## Hypsibius exemplaris BV898_09435 Serine/threonine-protein kinase VRK1 [A0A1W0WMK7]

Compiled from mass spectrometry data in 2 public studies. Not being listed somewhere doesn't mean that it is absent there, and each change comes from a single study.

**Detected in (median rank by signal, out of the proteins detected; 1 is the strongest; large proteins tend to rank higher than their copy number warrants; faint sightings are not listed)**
* whole organism | rank 1200 of 2700 (1 study)
* whole body | rank 1200 of 1700 (1 study)

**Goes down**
* whole adult Hypsibius exemplaris tardigrades; 500 Gy gamma irradiation with 18 h recovery vs untreated: 2.2× (n=3)